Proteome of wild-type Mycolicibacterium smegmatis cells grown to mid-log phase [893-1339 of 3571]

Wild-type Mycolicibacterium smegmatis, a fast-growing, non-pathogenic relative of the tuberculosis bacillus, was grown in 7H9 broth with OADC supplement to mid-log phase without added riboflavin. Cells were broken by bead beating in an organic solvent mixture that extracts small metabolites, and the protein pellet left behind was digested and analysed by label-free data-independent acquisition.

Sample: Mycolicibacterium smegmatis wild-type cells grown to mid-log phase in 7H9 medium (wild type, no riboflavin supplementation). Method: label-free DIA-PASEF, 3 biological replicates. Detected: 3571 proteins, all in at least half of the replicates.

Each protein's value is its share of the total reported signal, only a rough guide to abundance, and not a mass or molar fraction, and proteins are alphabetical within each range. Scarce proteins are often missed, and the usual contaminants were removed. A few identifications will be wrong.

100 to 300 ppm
gene	protein
aac	Aminoglycoside 2'-N-acetyltransferase
accD	acetyl-CoA carboxylase, carboxyl transferase, beta subunit
aftA	Galactan 5-O-arabinofuranosyltransferase
argJ	arginine biosynthesis bifunctional protein ArgJ
aroB	3-dehydroquinate synthase
arsC	arsenate reductase
bphI-2	4-hydroxy-2-oxovalerate aldolase 2
coaA	Pantothenate kinase
coaBC	Coenzyme A biosynthesis bifunctional protein CoaBC
coaD	Phosphopantetheine adenylyltransferase
cobN	cobaltochelatase, CobN subunit
cobO	cob(I)alamin adenosyltransferase
cspA	Probable cold shock protein A
cydD	ABC transporter, CydDC cysteine exporter (CydDC-E) family protein, permease/ATP-binding protein CydD
cysM	cysteine synthase B
cysS	Cysteine--tRNA ligase
ddl	D-alanine--D-alanine ligase
derI2	D-erythrulose-4-phosphate isomerase 2
derK	D-erythrulose kinase
dut	Deoxyuridine 5'-triphosphate nucleotidohydrolase
dxr	1-deoxy-D-xylulose 5-phosphate reductoisomerase
eccC1a	ftsk/spoiiie family protein
efp	Elongation factor P
eltD	Erythritol/L-threitol dehydrogenase
espG1	ESX-1 secretion-associated protein EspG1
eutB	ethanolamine ammonia-lyase, large subunit
fabG	3-oxoacyl-(acyl-carrier-protein) reductase
fasR	HTH-type transcriptional activator FasR
fbiA	Phosphoenolpyruvate transferase
fbiB	Bifunctional F420 biosynthesis protein FbiB
fhaB	FHA domain-containing protein FhaB
folE	GTP cyclohydrolase I
frr	Ribosome-recycling factor
garA	Glycogen accumulation regulator GarA
gcvH	Glycine cleavage system H protein
ggh	conserved hypothetical protein
glfT1	Galactofuranosyltransferase GlfT1
glgB	1,4-alpha-glucan branching enzyme GlgB
glgM	Alpha-maltose-1-phosphate synthase
glmM	Phosphoglucosamine mutase
glmS	Glutamine--fructose-6-phosphate aminotransferase [isomerizing]
glmU	Bifunctional protein GlmU
glnE	Bifunctional glutamine synthetase adenylyltransferase/adenylyl-removing enzyme
greA	Transcription elongation factor GreA
gtf1	putative glycosyl transferase
hemG	protoporphyrinogen oxidase
hrcA	Heat-inducible transcription repressor HrcA
hutH	histidine ammonia-lyase
hutI	Imidazolonepropionase
hutU	Urocanate hydratase
hypE	hydrogenase expression/formation protein HypE
impA	Inositol-1-monophosphatase ImpA
ispH	4-hydroxy-3-methylbut-2-enyl diphosphate reductase
leuA	2-isopropylmalate synthase
lipA	Lipoyl synthase
mca	Mycothiol S-conjugate amidase
mce	methylmalonyl-CoA epimerase
mgtE	magnesium transporter
mhpF	Acetaldehyde dehydrogenase 2
mimG	Chaperonin-like protein MimG
modA	molybdate ABC transporter, periplasmic molybdate-binding protein
MSMEG_0002	6-phosphogluconate dehydrogenase, decarboxylating
MSMEG_0053	CobQ/CobB/MinD/ParA nucleotide binding domain-containing protein
MSMEG_0070	Uncharacterized protein
MSMEG_0085	PTS system, Fru family protein, IIABC components
MSMEG_0102	putative acyl-CoA dehydrogenase
MSMEG_0127	oxidoreductase, zinc-binding dehydrogenase family protein
MSMEG_0131	AMP-binding enzyme, putative
MSMEG_0135	virulence factor Mce family protein
MSMEG_0137	virulence factor mce family protein
MSMEG_0221	secreted protein
MSMEG_0225	MmpL4 protein
MSMEG_0238	O-acetylhomoserine/O-acetylserine sulfhydrylase
MSMEG_0243	Haemophore haem-binding domain-containing protein
MSMEG_0261	p40 protein
MSMEG_0270	aminoglycoside phosphotransferase
MSMEG_0281	choline dehydrogenase
MSMEG_0392	putative glycosyl transferase
MSMEG_0394	Uncharacterized protein
MSMEG_0411	acyl-CoA synthase
MSMEG_0415	NADH-fmn oxidoreductase
MSMEG_0422	Transferase
MSMEG_0424	Hsp20/alpha crystallin family protein
MSMEG_0441	Mycothiol-dependent maleylpyruvate isomerase metal-binding domain-containing protein
MSMEG_0445	amidohydrolase family protein
MSMEG_0505	probable sugar ABC transporter, substrate-binding protein, putative
MSMEG_0530	short chain dehydrogenase
MSMEG_0551	ABC nitrate/sulfonate/bicarbonate transporter, ATPase subunit
MSMEG_0595	glycolate oxidase
MSMEG_0609	helix-turn-helix domain protein
MSMEG_0632	Uncharacterized protein
MSMEG_0695	isoniazid inductible protein IniA
MSMEG_0717	aldose 1-epimerase subfamily protein
MSMEG_0737	dehydrogenase
MSMEG_0740	glycosyl hydrolase family protein 76
MSMEG_0753	DUF4878 domain-containing protein
MSMEG_0763	antibiotic transporter
MSMEG_0775	metallo-beta-lactamase superfamily protein
MSMEG_0782	aminotransferase class-III
MSMEG_0794	SGNH hydrolase-type esterase domain-containing protein
MSMEG_0795	ABC transporter ATP-binding protein
MSMEG_0819	N-carbamoyl-L-amino acid amidohydrolase
MSMEG_0834	tuberculin related peptide
MSMEG_0846	NADH-ubiquinone oxidoreductase/multisubunit na+/h+ antiporter, d subunit
MSMEG_0859	transcriptional regulator, TetR family protein
MSMEG_0862	molybdopterin biosynthesis protein MoeA
MSMEG_0867	Hydrolase
MSMEG_0876	short chain dehydrogenase
MSMEG_0916	transcriptional regulator, TetR family protein
MSMEG_0918	transcriptional regulator, XRE family protein
MSMEG_0946	NAD dependent epimerase/dehydratase family protein
MSMEG_0948	UPF0336 protein MSMEG_0948
MSMEG_0967	Peptidase
MSMEG_0971	Thioredoxin domain-containing protein
MSMEG_0977	DUF4229 domain-containing protein
MSMEG_1001	acetyltransferase, gnat family protein, putative
MSMEG_1010	transcriptional regulator, TetR family protein
MSMEG_1051	immunogenic protein MPB64/MPT64
MSMEG_1061	phosphohydrolase
MSMEG_1133	bifunctional short chain isoprenyl diphosphate synthase
MSMEG_1188	DUF7159 domain-containing protein
MSMEG_1193	TROVE domain protein
MSMEG_1238	type III restriction enzyme, res subunit
MSMEG_1255	UvrD/Rep helicase
MSMEG_1285	tetratricopeptide repeat family protein
MSMEG_1297	hydroxydechloroatrazine ethylaminohydrolase
MSMEG_1340	UPF0336 protein MSMEG_1340
MSMEG_1351	cyclopropane-fatty-acyl-phospholipid synthase 1
MSMEG_1374	ribose ABC transporter, periplasmic binding protein
MSMEG_1411	universal stress protein family protein
MSMEG_1420	probable transcriptional regulatory protein
MSMEG_1497	acyl-CoA dehydrogenase family protein member 8
MSMEG_1514	Luciferase-like domain-containing protein
MSMEG_1529	serine esterase, cutinase family protein
MSMEG_1546	coenzyme B12-dependent glycerol dehydrogenase small subunit
MSMEG_1612	extracellular solute-binding protein, family protein 3
MSMEG_1621	pyrimidine-specific ribonucleoside hydrolase RihA
MSMEG_1634	probable forkhead-associated protein
MSMEG_1643	Pyrrolo-quinoline quinone repeat domain-containing protein
MSMEG_1663	transcriptional regulator, AsnC family protein
MSMEG_1665	aldehyde dehydrogenase (NAD) family protein
MSMEG_1675	pyrimidine-nucleoside phosphorylase
MSMEG_1682	flavin-containing monooxygenase FMO
MSMEG_1695	phosphoglucomutase/phosphomannomutase
MSMEG_1701	purine nucleotide phosphorylase
MSMEG_1804	RNA polymerase sigma-F factor
MSMEG_1812	Acetyl-/propionyl-coenzyme A carboxylase AccE5
MSMEG_1822	biotin-[acetyl-CoA-carboxylase] ligase
MSMEG_1826	dTDP-RhA:a-D-GlcNAc-diphosphoryl polyprenol, a-3-L-rhamnosyl transferase
MSMEG_1837	secreted protein
MSMEG_1882	acyltransferase, ws/dgat/mgat subfamily protein
MSMEG_1920	diacylglycerol kinase, catalytic region
MSMEG_1926	phosphoglycerate mutase family protein
MSMEG_1931	Ferritin-like domain-containing protein
MSMEG_1938	Aminoglycoside phosphotransferase
MSMEG_1942	integral membrane protein
MSMEG_1945	ion channel membrane protein
MSMEG_1946	NADH pyrophosphatase
MSMEG_1952	ATP-dependent DNA helicase
MSMEG_1979	antibiotic biosynthesis monooxygenase
MSMEG_1991	isovaleryl-CoA dehydrogenase
MSMEG_2007	putative HpcE protein
MSMEG_2014	molybdenum import ATP-binding protein ModC
MSMEG_2017	transcriptional regulator, MerR family protein
MSMEG_2032	Pyridoxal phosphate homeostasis protein
MSMEG_2038	monooxygenase, flavin-binding family protein
MSMEG_2070	acyl-CoA dehydrogenase family protein
MSMEG_2092	D-aminopeptidase
MSMEG_2098	fumarylacetoacetate hydrolase family protein
MSMEG_2112	secreted protein
MSMEG_2121	multiphosphoryl transfer protein (MTP)
MSMEG_2174	superfamily protein I DNA or RNA helicase
MSMEG_2198	ThiF family protein
MSMEG_2249	Luciferase-like domain-containing protein
MSMEG_2259	carbon starvation protein A
MSMEG_2267	tetratricopeptide repeat domain protein
MSMEG_2268	Rieske domain-containing protein
MSMEG_2369	LppZ protein
MSMEG_2377	P49 protein
MSMEG_2451	HAD-superfamily protein hydrolase, subfamily protein IIA
MSMEG_2456	5,10-methylenetetrahydromethanopterin reductase
MSMEG_2458	SsuA/THI5-like domain-containing protein
MSMEG_2488	[NADP+] succinate-semialdehyde dehydrogenase
MSMEG_2491	acetylornithine deacetylase
MSMEG_2516	putative oxidoreductase
MSMEG_2522	efflux ABC transporter, permease protein
MSMEG_2529	glyoxylate reductase
MSMEG_2595	gamma-glutamylisopropylamide synthetase
MSMEG_2598	short chain dehydrogenase
MSMEG_2612	Serine aminopeptidase S33 domain-containing protein
MSMEG_2614	ElaA protein
MSMEG_2615	Chelatase
MSMEG_2658	beta-lactamase
MSMEG_2668	Transmembrane protein
MSMEG_2669	Hydrolase
MSMEG_2688	antibiotic biosynthesis monooxygenase domain protein
MSMEG_2690	DNA translocase FtsK
MSMEG_2744	thymidylate synthase
MSMEG_2752	sigma factor SigB
MSMEG_2769	TrkB protein
MSMEG_2771	TrkA protein
MSMEG_2773	putative RNA methyltransferase
MSMEG_2778	ribonuclease D
MSMEG_2786	hydrolase, alpha/beta fold family protein
MSMEG_2826	PIN like domain-containing protein
MSMEG_2900	2-hydroxy-6-oxo-6-phenylhexa-2,4-dienoate hydrolase
MSMEG_2958	Secreted protein
MSMEG_2963	bacterial extracellular solute-binding protein, family protein 5
MSMEG_2988	carbon-nitrogen hydrolase family protein
MSMEG_2989	LacI family protein transcriptional regulator
MSMEG_3026	Putative pre-16S rRNA nuclease
MSMEG_3027	conserved hypothetical protein
MSMEG_3031	shikimate kinase
MSMEG_3079	Nucleotide-binding protein MSMEG_3079/MSMEI_3001
MSMEG_3095	D-ribose-binding periplasmic protein
MSMEG_3107	O-ureido-D-serine cyclo-ligase
MSMEG_3111	extracellular solute-binding protein, family protein 1
MSMEG_3119	ABC transporter, ATP-binding subunit
MSMEG_3125	cysteine desulfurase
MSMEG_3141	conserved domain protein
MSMEG_3142	HTH-type transcriptional repressor AcnR
MSMEG_3144	putative membrane protein
MSMEG_3154	membrane protein implicated in regulation of membrane protease activity
MSMEG_3173	L-asparaginase
MSMEG_3175	ribosomal large subunit pseudouridine synthase D
MSMEG_3198	hydrolase, NUDIX family protein
MSMEG_3214	Restriction endonuclease
MSMEG_3216	peroxiredoxin Q
MSMEG_3222	prolipoprotein diacylglyceryl transferase
MSMEG_3229	DUF4190 domain-containing protein
MSMEG_3233	cytochrome D ubiquinol oxidase subunit 1
MSMEG_3236	ABC-type amino acid transport system, permease component
MSMEG_3238	3-mercaptopyruvate sulfurtransferase
MSMEG_3269	putative sugar ABC transporter ATP-binding protein
MSMEG_3270	SN-glycerol-3-phosphate ABC transporter, ATP-binding protein
MSMEG_3308	universal stress protein family protein, putative
MSMEG_3375	alcohol dehydrogenase
MSMEG_3376	beta-lactamase
MSMEG_3381	acyl carrier protein phosphodiesterase
MSMEG_3465	acyl-CoA synthase
MSMEG_3471	GTP cyclohydrolase
MSMEG_3479	thiol peroxidase
MSMEG_3489	SGNH hydrolase-type esterase domain-containing protein
MSMEG_3580	antigen 85-C
MSMEG_3594	anthranilate dioxygenase reductase
MSMEG_3595	Uncharacterized protein
MSMEG_3596	ATPase
MSMEG_3602	ribose transport ATP-binding protein RbsA
MSMEG_3628	ComA operon protein 2
MSMEG_3667	para-nitrobenzyl esterase
MSMEG_3677	serine/threonine protein kinase
MSMEG_3753	Hydrolase
MSMEG_3856	transcriptional regulator, CadC
MSMEG_3883	5'-3' exonuclease
MSMEG_3884	DUF4333 domain-containing protein
MSMEG_3885	DEAD/DEAH box helicase
MSMEG_3915	NAD-dependent alcohol dehydrogenase
MSMEG_3933	diacylglycerol O-acyltransferase
MSMEG_3973	N-methylhydantoinase
MSMEG_4042	transcriptional regulator, GntR family protein
MSMEG_4048	Cyclase
MSMEG_4084	putative acyl-CoA dehydrogenase
MSMEG_4121	GntR-family protein transcriptional regulator
MSMEG_4125	oxidoreductase, short chain dehydrogenase/reductase family protein
MSMEG_4190	inositol monophosphatase family protein
MSMEG_4196	LppL protein
MSMEG_4199	Phospholipid-binding protein, PBP family
MSMEG_4214	glutamine amidotransferase
MSMEG_4221	Purine nucleoside phosphorylase
MSMEG_4232	UDP-N-acetylmuramoylalanyl-D-glutamate-2, 6-diaminopimelate ligase
MSMEG_4237	probable conserved transmembrane protein
MSMEG_4240	polyprenyl synthetase
MSMEG_4242	transcriptional regulatory protein
MSMEG_4251	cyclase/dehydrase
MSMEG_4272	HesB/YadR/YfhF family protein
MSMEG_4296	Protease
MSMEG_4299	enoyl-CoA hydratase/isomerase
MSMEG_4302	adenylate cyclase, putative
MSMEG_4305	phosphoglycerate mutase
MSMEG_4306	Uncharacterized protein
MSMEG_4311	SURF1-like protein
MSMEG_4313	glyoxalase/bleomycin resistance protein/dioxygenase
MSMEG_4322	Uncharacterized protein
MSMEG_4347	SAM dependent carboxyl methyltransferase
MSMEG_4391	acyl-CoA dehydrogenase-family protein
MSMEG_4396	isochorismatase hydrolase
MSMEG_4450	alpha/beta hydrolase
MSMEG_4464	modulator of DNA gyrase
MSMEG_4489	Uncharacterized protein
MSMEG_4527	ferredoxin sulfite reductase
MSMEG_4553	GAF domain, putative
MSMEG_4684	ribose 5-phosphate isomerase
MSMEG_4687	cytosine deaminase
MSMEG_4705	acyltransferase, ws/dgat/mgat subfamily protein
MSMEG_4713	HpcH/HpaI aldolase/citrate lyase family protein
MSMEG_4724	oligoribonuclease
MSMEG_4737	Polysaccharide pyruvyl transferase domain-containing protein
MSMEG_4742	clavaldehyde dehydrogenase
MSMEG_4762	ABC transporter binding protein
MSMEG_4833	putative acyl-CoA dehydrogenase
MSMEG_4847	transcriptional regulator, TetR family protein
MSMEG_4962	RemO protein
MSMEG_5007	LprB protein
MSMEG_5030	Deazaflavin-dependent nitroreductase family protein
MSMEG_5037	oxidoreductase, FAD-binding
MSMEG_5055	NAD-dependent malic enzyme
MSMEG_5059	ABC transporter, permease protein SugB
MSMEG_5081	DUF3117 domain-containing protein
MSMEG_5089	Uncharacterized protein
MSMEG_5121	aminotransferase, classes I and II
MSMEG_5130	Probable monoacyl phosphatidylinositol tetramannoside-binding protein LpqW
MSMEG_5150	Putative pterin-4-alpha-carbinolamine dehydratase
MSMEG_5184	alpha-methylacyl-CoA racemase, putative
MSMEG_5191	siderophore binding protein
MSMEG_5196	fasciclin domain protein
MSMEG_5197	long-chain specific acyl-CoA dehydrogenase
MSMEG_5199	putative acyl-CoA dehydrogenase
MSMEG_5276	enoyl-CoA hydratase
MSMEG_5304	two-component sensor kinase
MSMEG_5307	TetR-family protein transcriptional regulator
MSMEG_5330	SIS domain protein
MSMEG_5383	dehydrogenase/reductase SDR family protein member 4
MSMEG_5412	immunogenic protein MPT63
MSMEG_5430	retinol dehydrogenase 13
MSMEG_5443	dehydrogenase
MSMEG_5470	molybdopterin biosynthesis protein MoeA 1
MSMEG_5511	von Willebrand factor, type A
MSMEG_5572	sugar ABC transporter permease protein
MSMEG_5574	substrate binding protein
MSMEG_5612	amino-acid acetyltransferase
MSMEG_5642	acetyl-coenzyme a carboxylase carboxyl transferase
MSMEG_5680	glyoxalase family protein
MSMEG_5695	glutathione S-transferase
MSMEG_5705	Helicase XPB/Ssl2 N-terminal domain-containing protein
MSMEG_5721	acetyl-CoA acetyltransferase
MSMEG_5728	polysaccharide deacetylase family protein
MSMEG_5785	probable exported protein
MSMEG_5790	Uncharacterized protein MSMEG_5790/MSMEI_5637
MSMEG_5792	Peroxynitrite isomerase 2
MSMEG_5795	4-amino-4-deoxychorismate lyase
MSMEG_5796	Glycine cleavage T-protein (aminomethyl transferase)
MSMEG_5834	metallo-beta-lactamase superfamily protein
MSMEG_5835	KsdD-like steroid dehydrogenase MSMEG_5835
MSMEG_5866	alcohol dehydrogenase B
MSMEG_5871	HIT family protein
MSMEG_5943	putative peroxisomal multifunctional enzyme type 2
MSMEG_6008	acetyl-CoA acetyltransferase
MSMEG_6038	pigment production hydroxylase
MSMEG_6048	cobalamin synthesis protein/P47K
MSMEG_6050	solute-binding lipoprotein
MSMEG_6052	ABC transport protein, ATP-binding subunit
MSMEG_6099	probable conserved transmembrane protein rich in alanine
MSMEG_6163	Rv3651-like N-terminal domain-containing protein
MSMEG_6184	hydrolase, alpha/beta fold family protein
MSMEG_6191	translation initiation inhibitor
MSMEG_6195	ion-transporting ATPase
MSMEG_6203	cysteine synthase/cystathionine beta-synthase family protein
MSMEG_6207	Polyketide cyclase / dehydrase and lipid transport
MSMEG_6213	Manganese containing catalase
MSMEG_6215	SIMPL domain-containing protein
MSMEG_6218	secreted protein
MSMEG_6219	ATPase family protein associated with various cellular activities (AAA)
MSMEG_6239	1,3-propanediol dehydrogenase
MSMEG_6265	transcriptional regulator
MSMEG_6281	N-acetylmuramoyl-L-alanine amidase
MSMEG_6289	Trypsin
MSMEG_6307	glutamine-binding periplasmic protein/glutamine transport system permease protein
MSMEG_6309	ABC transporter, ATP-binding protein
MSMEG_6337	Phosphotransferase enzyme family protein
MSMEG_6352	DUF4334 domain-containing protein
MSMEG_6362	quinone oxidoreductase
MSMEG_6363	cysteine desulfurase family protein
MSMEG_6366	O-antigen export system, ATP-binding protein
MSMEG_6399	antigen 85-C
MSMEG_6402	Decaprenylphosphoryl-5-phosphoribose phosphatase
MSMEG_6412	Uncharacterized protein
MSMEG_6454	Luciferase-like domain-containing protein
MSMEG_6485	ATP binding protein
MSMEG_6521	sulfate/thiosulfate import ATP-binding protein CysA 2
MSMEG_6540	virulence factor Mce family protein
MSMEG_6557	dehydrogenase
MSMEG_6598	6,7-dimethyl-8-ribityllumazine synthase
MSMEG_6686	glutaryl-CoA dehydrogenase
MSMEG_6723	Aminobenzoate synthetase
MSMEG_6725	ABC transporter, ATP-binding protein
MSMEG_6734	dibenzothiophene desulfurization enzyme A
MSMEG_6754	MaoC like domain protein
MSMEG_6783	integral membrane protein
MSMEG_6816	molybdopterin oxidoreductase
MSMEG_6880	hydrophobic amino acid ABC transporter, putative
MSMEG_6913	putative transcriptional regulatory protein
MSMEG_6916	short chain dehydrogenase
MSMEG_6935	N-acetylmuramoyl-L-alanine amidase
msrB	methionine-R-sulfoxide reductase
murC	UDP-N-acetylmuramate--L-alanine ligase
mutT1	8-oxo-(d)GTP phosphatase
mycP1	Mycosin-1
nagB	Glucosamine-6-phosphate deaminase
nth	endonuclease III
oppD	ABC transporter, ATP-binding protein OppD
pcaC	4-carboxymuconolactone decarboxylase domain protein
pcrA	ATP-dependent DNA helicase PcrA
pdxH	Pyridoxine/pyridoxamine 5'-phosphate oxidase
pheA	Prephenate dehydratase
phoH2	Protein PhoH2
phoU	phosphate transport system regulatory protein PhoU
pknB	Serine/threonine-protein kinase PknB
pncB	putative nicotinate phosphoribosyltransferase
ponA1	Penicillin-binding protein 1A
prfA	peptide chain release factor 1
prfC	peptide chain release factor 3
proB	Glutamate 5-kinase
psd	Phosphatidylserine decarboxylase proenzyme
pstS	phosphate ABC transporter, phosphate-binding protein PstS
pta	phosphate acetyltransferase
ptsI	phosphoenolpyruvate-protein phosphotransferase
purF	amidophosphoribosyltransferase
purU	formyltetrahydrofolate deformylase
pyrB	Aspartate carbamoyltransferase catalytic subunit
pyrD	Dihydroorotate dehydrogenase (quinone)
rbfA	Ribosome-binding factor A
relA	GTP pyrophosphokinase
rmlD	dTDP-4-dehydrorhamnose reductase
rpe	ribulose-phosphate 3-epimerase
rsmH	Ribosomal RNA small subunit methyltransferase H
saeA	Putative ESX-1 scaffolding and assembly protein SaeA
saeB	Putative ESX-1 scaffolding and assembly protein SaeB
selD	selenide, water dikinase
sigH	ECF RNA polymerase sigma factor SigH
smc	chromosome segregation protein SMC
sppA	signal peptide peptidase SppA, 67K type
tesB	acyl-CoA thioesterase II
thiE	Thiamine-phosphate synthase
thrB	Homoserine kinase
thyA	Thymidylate synthase
thyX	Flavin-dependent thymidylate synthase
topoM	Topoisomerase subunit TopoM
treS	Trehalose synthase/amylase TreS
treZ	malto-oligosyltrehalose trehalohydrolase
truB	tRNA pseudouridine synthase B
trx	thioredoxin
trxB	thioredoxin-disulfide reductase
tsaD	tRNA N6-adenosine threonylcarbamoyltransferase
ttfA	Trehalose monomycolate transport factor A
ureB	urease, beta subunit
uvrC	UvrABC system protein C
ydiU	Protein nucleotidyltransferase YdiU